# RHTO_01547 (Ca2+-binding actin-bundling protein), Rhodotorula toruloides [M7WLV3]

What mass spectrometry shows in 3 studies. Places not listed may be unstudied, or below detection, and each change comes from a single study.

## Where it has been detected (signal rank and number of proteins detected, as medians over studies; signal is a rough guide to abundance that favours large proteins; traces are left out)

  cultured cells | #650 of 2800 (3 studies, 360 to 700)

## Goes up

  120 h stationary phase vs 48 h exponential phase — Rhodotorula toruloides cells grown on xylose in batch bioreactors — 1.7x (n=3)
  168 h late stationary phase vs 48 h exponential phase — Rhodotorula toruloides cells grown on xylose in batch bioreactors — 1.9x (n=3)